Sus scrofa CABP1 Malectin domain-containing protein

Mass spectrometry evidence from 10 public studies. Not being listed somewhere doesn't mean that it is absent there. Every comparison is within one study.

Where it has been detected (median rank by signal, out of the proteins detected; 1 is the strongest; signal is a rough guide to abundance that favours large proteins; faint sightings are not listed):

- endometrium | #240 of 5100 (1 study)
- articular cartilage | #230 of 520 (1 study)
- liver | #820 of 5600 (1 study)
- vocal fold | #690 of 1600 (1 study)
- skeletal muscle | #520 of 780 (1 study)
- breast | #900 of 2200 (1 study)
- lung | #1300 of 4600 (1 study)
- artery | #930 of 2100 (1 study)
- IPEC-J2 cells (Sus scrofa with Salmonella enterica) | #1000 of 2100 (1 study)
- small intestine submucosa | #840 of 1300 (1 study)
- heart | #940 of 1400 (1 study)
- IPEC-J2 cells | #1200 of 2000 (1 study)
- kidney | #1600 of 3300 (1 study)